**Cytochrome P450, family 4, subfamily f, polypeptide 17 (Cyp4f17) in Mus musculus**

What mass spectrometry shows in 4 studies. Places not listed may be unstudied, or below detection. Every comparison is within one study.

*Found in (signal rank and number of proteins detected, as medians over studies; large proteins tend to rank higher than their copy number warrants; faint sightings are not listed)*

gonadal adipose tissue [no. 2600 of 6400 (1 study)]
liver [no. 3900 of 6700 (2 studies, 3200 to 4600)]
MIN6 cells [no. 4500 of 8300 (1 study)]
subcutaneous white adipose tissue [no. 4000 of 6100 (1 study)]
stomach [no. 4900 of 7100 (1 study)]
pancreas [no. 5400 of 7900 (1 study)]

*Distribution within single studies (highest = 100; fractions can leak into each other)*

gonadal adipose tissue 100, liver 65, subcutaneous white adipose tissue 53, spleen 40, down to brain 21